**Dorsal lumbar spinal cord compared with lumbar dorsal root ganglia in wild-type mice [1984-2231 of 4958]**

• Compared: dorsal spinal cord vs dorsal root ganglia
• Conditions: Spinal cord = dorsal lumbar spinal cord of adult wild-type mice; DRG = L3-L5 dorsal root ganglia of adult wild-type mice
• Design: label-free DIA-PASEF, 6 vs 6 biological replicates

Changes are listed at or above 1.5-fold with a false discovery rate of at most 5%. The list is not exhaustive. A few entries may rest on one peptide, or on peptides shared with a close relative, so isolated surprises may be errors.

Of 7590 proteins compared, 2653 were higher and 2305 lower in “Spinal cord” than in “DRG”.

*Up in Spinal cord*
gene name,protein,fold change,same direction in,q
Kif21b,Kinesin-like protein KIF21B,3.4x,6/6,2e-06
Cd81,CD81 antigen,3.4x,6/6,3e-09
Btbd11,,3.4x,6/6,8e-08
Ncam1,Neural cell adhesion molecule 1,3.4x,6/6,1e-12
Prdx6,Peroxiredoxin-6,3.4x,6/6,9e-12
Rabep1,Rab GTPase-binding effector protein 1,3.4x,6/6,2e-12
Carmil2,"Capping protein, Arp2/3 and myosin-I linker protein 2",3.4x,6/6,3e-11
Slc6a2,Sodium-dependent noradrenaline transporter,3.4x,6/6,1e-05
Rab39b,Ras-related protein Rab-39B,3.4x,6/6,9e-13
Pitpnm1,Membrane-associated phosphatidylinositol transfer protein 1,3.4x,6/6,9e-12
Acot13,Acyl-coenzyme A thioesterase 13,3.4x,6/6,9e-12
Kcnab1,Voltage-gated potassium channel subunit beta-1,3.4x,6/6,6e-10
Slc38a1,Sodium-coupled neutral amino acid symporter 1,3.4x,6/6,7e-08
Gnaz,Guanine nucleotide-binding protein G(z) subunit alpha,3.4x,6/6,3e-11
Rapgef2,Rap guanine nucleotide exchange factor 2,3.3x,6/6,4e-12
Coq9,"Ubiquinone biosynthesis protein COQ9, mitochondrial",3.3x,6/6,1e-12
Slc22a17,Solute carrier family 22 member 17,3.3x,6/6,3e-07
Ndufb8,"NADH dehydrogenase [ubiquinone] 1 beta subcomplex subunit 8, mitochondrial",3.3x,6/6,5e-10
C1qb,Complement C1q subcomponent subunit B,3.3x,6/6,1e-07
Dnajc30,"DnaJ homolog subfamily C member 30, mitochondrial",3.3x,6/6,3e-09
Map2k4,Dual specificity mitogen-activated protein kinase kinase 4,3.3x,6/6,7e-13
Gclc,Glutamate--cysteine ligase catalytic subunit,3.3x,6/6,2e-13
Ppfibp2,Liprin-beta-2,3.3x,6/6,8e-09
Csnk1e,Casein kinase I isoform epsilon,3.3x,6/6,7e-10
Gcc2,GRIP and coiled-coil domain-containing protein 2,3.3x,6/6,7e-12
Iqsec1,IQ motif and SEC7 domain-containing protein 1,3.3x,6/6,2e-12
Cisd1,CDGSH iron-sulfur domain-containing protein 1,3.3x,6/6,2e-08
Dtd1,D-aminoacyl-tRNA deacylase 1,3.3x,6/6,3e-10
Endog,"Endonuclease G, mitochondrial",3.3x,6/6,3e-12
Trappc14,Trafficking protein particle complex subunit 14,3.3x,6/6,1e-08
Fahd1,"Oxaloacetate tautomerase FAHD1, mitochondrial",3.3x,6/6,2e-12
Epn1,Epsin-1,3.3x,6/6,2e-13
Slc25a5,ADP/ATP translocase 2,3.3x,6/6,1e-11
Hivep2,Transcription factor HIVEP2,3.3x,6/6,3e-08
Ap3m2,AP-3 complex subunit mu-2,3.3x,6/6,1e-10
Vdac3,Non-selective voltage-gated ion channel VDAC3,3.3x,6/6,7e-10
Eno3,Beta-enolase,3.3x,6/6,2e-09
Eefsec,Selenocysteine-specific elongation factor,3.3x,6/6,3e-11
Fxn,"Frataxin, mitochondrial",3.3x,6/6,6e-08
Slc25a15,Mitochondrial ornithine transporter 1,3.3x,6/6,5e-11
Gstm5,Glutathione S-transferase Mu 5,3.3x,6/6,2e-11
Nos3,Nitric oxide synthase 3,3.3x,6/6,3e-06
Cep41,Centrosomal protein of 41 kDa,3.3x,6/6,5e-10
Dnajc24,DnaJ homolog subfamily C member 24,3.3x,6/6,2e-09
Ube2v1/Ube2v2,Ubiquitin-conjugating enzyme E2 variant 1,3.3x,6/6,3e-09
Atp6v1c1,V-type proton ATPase subunit C 1,3.2x,6/6,8e-13
Rcn2,Reticulocalbin-2,3.2x,6/6,7e-13
Grik3,"Glutamate receptor ionotropic, kainate 3",3.2x,6/6,5e-07
Diras2,GTP-binding protein Di-Ras2,3.2x,6/6,3e-11
Mal2,Protein MAL2,3.2x,6/6,7e-06
Mthfd2l,"Bifunctional methylenetetrahydrofolate dehydrogenase/cyclohydrolase 2, mitochondrial",3.2x,6/6,2e-08
Tmem100,Transmembrane protein 100,3.2x,6/6,5e-11
Hnmt,Histamine N-methyltransferase,3.2x,6/6,6e-12
Prpf38b,Pre-mRNA-splicing factor 38B,3.2x,6/6,4e-10
C1qbp,"Complement component 1 Q subcomponent-binding protein, mitochondrial",3.2x,6/6,3e-10
Fam131b,Protein FAM131B,3.2x,6/6,4e-07
Ophn1,Oligophrenin-1,3.2x,6/6,6e-12
Uqcrfs1,"Cytochrome b-c1 complex subunit Rieske, mitochondrial",3.2x,6/6,9e-14
Pcmt1,Protein-L-isoaspartate(D-aspartate) O-methyltransferase,3.2x,6/6,5e-13
Rab6a/Rab6b,Ras-related protein Rab-6A,3.2x,6/6,4e-10
Atp5mc2,"ATP synthase F(0) complex subunit C2, mitochondrial",3.2x,6/6,2e-07
Tmem47,Transmembrane protein 47,3.2x,5/5,2e-07
Plp1,Myelin proteolipid protein,3.2x,6/6,7e-09
Lpcat2,Lysophosphatidylcholine acyltransferase 2,3.2x,6/6,4e-07
Add2,Beta-adducin,3.2x,6/6,8e-12
Pgam1,Phosphoglycerate mutase 1,3.2x,6/6,5e-11
Ppm1k,Protein phosphatase Mn(2+)-dependent 1K,3.2x,6/6,7e-07
Mapre3,Microtubule-associated protein RP/EB family member 3,3.2x,6/6,2e-11
Cd82,CD82 antigen,3.2x,6/6,2e-08
Specc1,Cytospin-B,3.2x,6/6,2e-09
Pfkm,"ATP-dependent 6-phosphofructokinase, muscle type",3.2x,6/6,3e-11
Ndufa6,NADH dehydrogenase [ubiquinone] 1 alpha subcomplex subunit 6,3.2x,6/6,9e-08
Bola3,BolA-like protein 3,3.2x,6/6,3e-07
Mgst3,"Glutathione S-transferase 3, mitochondrial",3.2x,6/6,7e-10
Abhd5,1-acylglycerol-3-phosphate O-acyltransferase ABHD5,3.2x,6/6,1e-07
Rab33a/Rab33b,Ras-related protein Rab-33A,3.2x,6/6,8e-12
Ccdc88a,Girdin,3.2x,6/6,3e-11
Gpd1,"Glycerol-3-phosphate dehydrogenase [NAD(+)], cytoplasmic",3.2x,6/6,1e-12
Cacnb4,Voltage-dependent L-type calcium channel subunit beta-4,3.2x,6/6,4e-10
Ube2v2,Ubiquitin-conjugating enzyme E2 variant 2,3.2x,6/6,5e-08
Cyp46a1,Cholesterol 24-hydroxylase,3.2x,6/6,8e-12
Psat1,Phosphoserine aminotransferase,3.2x,6/6,7e-13
Ptpa,Serine/threonine-protein phosphatase 2A activator,3.2x,6/6,3e-10
Idh3g,"Isocitrate dehydrogenase [NAD] subunit gamma 1, mitochondrial",3.2x,6/6,9e-12
Sec14l2,SEC14-like protein 2,3.2x,6/6,3e-12
Ndufa10,"NADH dehydrogenase [ubiquinone] 1 alpha subcomplex subunit 10, mitochondrial",3.2x,6/6,1e-09
Tmem11,"Transmembrane protein 11, mitochondrial",3.2x,6/6,1e-09
Mrpl18,Large ribosomal subunit protein uL18m,3.2x,6/6,5e-07
Cep170,Centrosomal protein of 170 kDa,3.2x,6/6,5e-14
Unc80,Protein unc-80 homolog,3.2x,6/6,4e-08
Galnt16,Polypeptide N-acetylgalactosaminyltransferase 16,3.2x,6/6,2e-07
Slc25a44,Solute carrier family 25 member 44,3.2x,6/6,7e-09
Spast,Spastin,3.1x,6/6,4e-12
Cox5b,"Cytochrome c oxidase subunit 5B, mitochondrial",3.1x,6/6,8e-09
mt-Co3,Cytochrome c oxidase subunit 3,3.1x,6/6,8e-07
Scn4b,Sodium channel regulatory subunit beta-4,3.1x,6/6,9e-09
Oxnad1,Oxidoreductase NAD-binding domain-containing protein 1,3.1x,6/6,4e-11
Dnajc11,DnaJ homolog subfamily C member 11,3.1x,6/6,1e-12
Ppp1r9b,Neurabin-2,3.1x,6/6,5e-13
Atp11b,Phospholipid-transporting ATPase IF,3.1x,6/6,4e-05
Arhgap32,Rho GTPase-activating protein 32,3.1x,6/6,3e-13
Inpp5a,Inositol polyphosphate-5-phosphatase A,3.1x,6/6,3e-09
Stx18,Syntaxin-18,3.1x,6/6,7e-10
Sparcl1,SPARC-like protein 1,3.1x,6/6,4e-12
Orai1,Calcium release-activated calcium channel protein 1,3.1x,5/5,1e-05
Astn1,Astrotactin-1,3.1x,6/6,3e-11

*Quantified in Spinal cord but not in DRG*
gene,name,replicates detected
Fut9,4-galactosyl-N-acetylglucosaminide 3-alpha-L-fucosyltransferase 9,5/6
Abi3,ABI gene family member 3,5/6
Gpr153,Probable G-protein coupled receptor 153,6/6
Rapgefl1,Rap guanine nucleotide exchange factor-like 1,5/6
Rbm33,RNA-binding protein 33,6/6
Camk1g,Calcium/calmodulin-dependent protein kinase type 1G,6/6
Cartpt,Cocaine- and amphetamine-regulated transcript protein,6/6
Slc18a3,Vesicular acetylcholine transporter,6/6
Unc79,Protein unc-79 homolog,6/6
Rffl,E3 ubiquitin-protein ligase rififylin,6/6
Sema5a,Semaphorin-5A,5/6
Etfrf1,Electron transfer flavoprotein regulatory factor 1,5/6
Kifc2,Kinesin-like protein KIFC2,5/6
Tmem117,Transmembrane protein 117,6/6
Scnm1,Sodium channel modifier 1,5/6
Tmeff2,Tomoregulin-2,6/6
Adamts4,A disintegrin and metalloproteinase with thrombospondin motifs 4,6/6
Chchd5,Coiled-coil-helix-coiled-coil-helix domain-containing protein 5,6/6
Mdga1,MAM domain-containing glycosylphosphatidylinositol anchor protein 1,6/6
Insyn2b,INSYN2B protein,6/6
Taf9,Transcription initiation factor TFIID subunit 9,6/6
Adcy7,Adenylate cyclase type 7,6/6
Klf12,Krueppel-like factor 12,6/6
Eps8l1,Epidermal growth factor receptor kinase substrate 8-like protein 1,5/6
Sh3rf1,E3 ubiquitin-protein ligase SH3RF1,6/6
Ppp1r3g,Protein phosphatase 1 regulatory subunit 3G,5/6
Alk,ALK tyrosine kinase receptor,6/6
Fhod3,FH1/FH2 domain-containing protein 3,5/6
Prr5,Proline-rich protein 5,6/6
Dok6,Docking protein 6,5/6
Afap1l1,Actin filament-associated protein 1-like 1,6/6
Ripor2,Rho family-interacting cell polarization regulator 2,6/6
Lrrc75b,Leucine-rich repeat-containing protein 75B,6/6
Smox,Spermine oxidase,6/6
Klhdc10,Kelch domain-containing protein 10,5/6
14-Sep,,5/6

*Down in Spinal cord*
gene,name,fold change,same direction in,q
Rpl3,Large ribosomal subunit protein uL3,3.1x,6/6,8e-13
Ighg1,,3.1x,6/6,0.002
Mturn,Maturin,3.1x,6/6,2e-09
Ftl1,Ferritin light chain 1,3.1x,6/6,3e-07
Rpl34,Large ribosomal subunit protein eL34,3.1x,6/6,4e-11
Tmem63c,Osmosensitive cation channel TMEM63C,3.1x,6/6,6e-11
Fam241b,Protein FAM241B,3.1x,6/6,1e-07
Mthfr,Methylenetetrahydrofolate reductase (NADPH),3.1x,5/5,5e-06
Rpl9,Large ribosomal subunit protein uL6,3.1x,6/6,1e-10
Hmbox1,Homeobox-containing protein 1,3.1x,6/6,3e-11
Poglut1,Protein O-glucosyltransferase 1,3.1x,6/6,2e-12
Yipf3,Protein YIPF3,3.1x,6/6,5e-09
Gatm,"Glycine amidinotransferase, mitochondrial",3.1x,6/6,9e-12
Nkiras2,NF-kappa-B inhibitor-interacting Ras-like protein 2,3.1x,6/6,2e-06
Myo1b,Unconventional myosin-Ib,3.1x,6/6,6e-10
Nomo1,BOS complex subunit NOMO1,3.1x,6/6,1e-11
Ttl,Tubulin--tyrosine ligase,3.1x,6/6,2e-11
Myh11/Myh9,Myosin-11,3.1x,6/6,2e-11
C8g,Complement component C8 gamma chain,3.1x,4/4,0.0005
Eef1d,Elongation factor 1-delta,3.1x,6/6,7e-13
Timp3,Metalloproteinase inhibitor 3,3.1x,6/6,6e-08
Golga2,Golgin subfamily A member 2,3.1x,6/6,2e-11
Ccser2,Serine-rich coiled-coil domain-containing protein 2,3.1x,6/6,2e-08
Entpd1,Ectonucleoside triphosphate diphosphohydrolase 1,3.1x,6/6,4e-10
Mknk1,MAP kinase-interacting serine/threonine-protein kinase 1,3x,4/4,1e-07
Rpl29,Large ribosomal subunit protein eL29,3x,6/6,3e-07
Hmox1,Heme oxygenase 1,3x,5/5,1e-08
Rps25,Small ribosomal subunit protein eS25,3x,6/6,4e-12
Rpl14,Large ribosomal subunit protein eL14,3x,6/6,1e-08
Utp18,U3 small nucleolar RNA-associated protein 18 homolog,3x,5/5,4e-09
Otud4,OTU domain-containing protein 4,3x,6/6,2e-08
Fcgrt,IgG receptor FcRn large subunit p51,3x,6/6,2e-10
Anp32b,Acidic leucine-rich nuclear phosphoprotein 32 family member B,3x,6/6,1e-11
Mycbp,c-Myc-binding protein,3x,6/6,2e-07
Parp4,Protein mono-ADP-ribosyltransferase PARP4,3x,6/6,3e-11
Rpl31,Large ribosomal subunit protein eL31,3x,6/6,2e-12
Rpl13a,Large ribosomal subunit protein uL13,3x,6/6,7e-11
Ctsd,Cathepsin D,3x,6/6,4e-12
Anpep,Aminopeptidase N,3x,6/6,3e-12
Jpt1,Jupiter microtubule associated homolog 1,3x,6/6,3e-07
Ddost,Dolichyl-diphosphooligosaccharide--protein glycosyltransferase 48 kDa subunit,3x,6/6,1e-12
Elapor2,Endosome/lysosome-associated apoptosis and autophagy regulator family member 2,3x,6/6,4e-12
Ifitm3,Interferon-induced transmembrane protein 3,3x,6/6,3e-07
H2-D1,,3x,6/6,6e-08
Tmem115,Transmembrane protein 115,3x,6/6,3e-08
Clic1,Chloride intracellular channel protein 1,3x,6/6,3e-09
Pdia4,Protein disulfide-isomerase A4,3x,6/6,3e-12
Eif3j1,Eukaryotic translation initiation factor 3 subunit J-A,3x,6/6,8e-11
Lgals3,Galectin-3,3x,6/6,4e-07
Pelp1,"Proline-, glutamic acid- and leucine-rich protein 1",3x,6/6,5e-09
Mre11,Double-strand break repair protein MRE11,3x,6/6,2e-11
Rpp38,Ribonuclease P protein subunit p38,3x,5/5,7e-07
H1-3,Histone H1.3,3x,5/5,4e-09
Rcn1,Reticulocalbin-1,3x,6/6,4e-12
Ap4e1,AP-4 complex subunit epsilon-1,3x,6/6,1e-09
Pdia6,Protein disulfide-isomerase A6,3x,6/6,6e-12
Ptpn6,Tyrosine-protein phosphatase non-receptor type 6,3x,6/6,3e-12
St8sia3,"Alpha-N-acetylneuraminate alpha-2,8-sialyltransferase ST8SIA3",2.9x,6/6,4e-10
Lipa,Lysosomal acid lipase/cholesteryl ester hydrolase,2.9x,6/6,1e-07
Raly,RNA-binding protein Raly,2.9x,6/6,3e-13
Sil1,Nucleotide exchange factor SIL1,2.9x,6/6,5e-11
Map3k19,Mitogen-activated protein kinase kinase kinase 19,2.9x,6/6,4e-06
Cat,Catalase,2.9x,6/6,3e-12
Tmed9,Transmembrane emp24 domain-containing protein 9,2.9x,6/6,3e-10
Rps11,Small ribosomal subunit protein uS17,2.9x,6/6,1e-09
Cd2bp2,CD2 antigen cytoplasmic tail-binding protein 2,2.9x,6/6,1e-11
Rpl23a,Large ribosomal subunit protein uL23,2.9x,6/6,4e-10
Cnot2,CCR4-NOT transcription complex subunit 2,2.9x,6/6,8e-08
Palmd,Palmdelphin,2.9x,6/6,1e-10
Rpl7a,Large ribosomal subunit protein eL8,2.9x,6/6,1e-10
H1-5,Histone H1.5,2.9x,6/6,1e-07
Rpl11,Large ribosomal subunit protein uL5,2.9x,6/6,2e-12
Tns3,Tensin-3,2.9x,6/6,1e-11
Rplp2,Large ribosomal subunit protein P2,2.9x,6/6,2e-12
Dhx29,ATP-dependent RNA helicase DHX29,2.9x,6/6,2e-11
Slc25a16,Solute carrier family 25 member 16,2.9x,6/6,3e-11
Ckm,Creatine kinase M-type,2.9x,6/6,2e-09
Stk4,Serine/threonine-protein kinase 4,2.9x,6/6,2e-09
Nufip2,FMR1-interacting protein NUFIP2,2.9x,6/6,6e-11
Prkdc,DNA-dependent protein kinase catalytic subunit,2.9x,5/5,1e-09
Golm2,Protein GOLM2,2.9x,6/6,4e-10
Dock11,Dedicator of cytokinesis protein 11,2.9x,6/6,2e-11
Amacr,Alpha-methylacyl-CoA racemase,2.9x,6/6,3e-11
Rars1,"Arginine--tRNA ligase, cytoplasmic",2.9x,6/6,1e-12
Creld1,Protein disulfide isomerase Creld1,2.9x,6/6,2e-09
Ppef1,Serine/threonine-protein phosphatase with EF-hands 1,2.9x,6/6,2e-11
Lgals9,Galectin-9,2.9x,6/6,9e-11
Cpsf3,Cleavage and polyadenylation specificity factor subunit 3,2.9x,6/6,7e-10
Vangl1,Vang-like protein 1,2.9x,5/5,3e-06
Nol4l,Nucleolar protein 4-like,2.9x,4/4,3e-08
Rex1bd,Required for excision 1-B domain-containing protein,2.9x,3/3,2e-05
Utp15,U3 small nucleolar RNA-associated protein 15 homolog,2.9x,5/5,2e-08
Rps3a,Small ribosomal subunit protein eS1,2.9x,6/6,4e-09
Dgki,Diacylglycerol kinase iota,2.9x,6/6,6e-13
Larp4,La-related protein 4,2.9x,6/6,6e-12
Srsf3,Serine/arginine-rich splicing factor 3,2.9x,6/6,6e-11
Tln1,Talin-1,2.8x,6/6,4e-12
Stk10,Serine/threonine-protein kinase 10,2.8x,6/6,6e-08
Dhx57,Putative ATP-dependent RNA helicase DHX57,2.8x,6/6,5e-11
Yipf4,Protein YIPF4,2.8x,6/6,1e-10
Swap70,Switch-associated protein 70,2.8x,6/6,9e-10
Sgpl1,Sphingosine-1-phosphate lyase 1,2.8x,6/6,1e-11
P2rx7,P2X purinoceptor 7,2.8x,6/6,9e-10
Tomm34,Mitochondrial import receptor subunit TOM34,2.8x,6/6,5e-11
Dcaf5,DDB1- and CUL4-associated factor 5,2.8x,6/6,2e-09
Mrpl11,Large ribosomal subunit protein uL11m,2.8x,6/6,2e-09